== Plasma metabolites in men with chronic fatigue syndrome compared with healthy men ==

Stored plasma from men with chronic fatigue syndrome and age-matched healthy men was re-analyzed with a targeted LC-MS/MS panel in positive ion mode. Chronic fatigue syndrome (myalgic encephalomyelitis) is a long-lasting disorder of disabling fatigue and post-exertional malaise, and no biochemical diagnostic test exists for it. The aim was to test whether a metabolomic signature could be reproduced on a different instrument.

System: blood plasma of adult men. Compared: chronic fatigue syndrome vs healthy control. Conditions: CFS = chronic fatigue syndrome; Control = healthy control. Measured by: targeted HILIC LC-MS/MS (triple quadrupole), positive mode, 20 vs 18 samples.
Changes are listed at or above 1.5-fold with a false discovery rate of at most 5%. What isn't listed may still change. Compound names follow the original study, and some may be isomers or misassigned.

Of 190 compounds tested, none was higher and 6 lower in “CFS” than in “Control”.

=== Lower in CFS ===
Molecule	Factor	Replicates agreeing
Cer 18:1;O2/24:2	1.8-fold	18/20
GlcCer 18:1;O2/16:0	1.8-fold	19/20
24,25-Epoxycholesterol	1.7-fold	20/20
Lathosterol	1.7-fold	20/20
Cer 18:1;O2/18:0	1.6-fold	16/20
Cer 18:1;O2/26:2	1.5-fold	17/20

The lower molecules share a theme: several ceramides and a glucosylceramide, together with the cholesterol-synthesis intermediate lathosterol and 24,25-epoxycholesterol, an oxysterol made in a side branch of the same pathway. The decreases are modest, under two-fold. This is a cross-sectional comparison of patients with controls, so diet, activity or medication may contribute.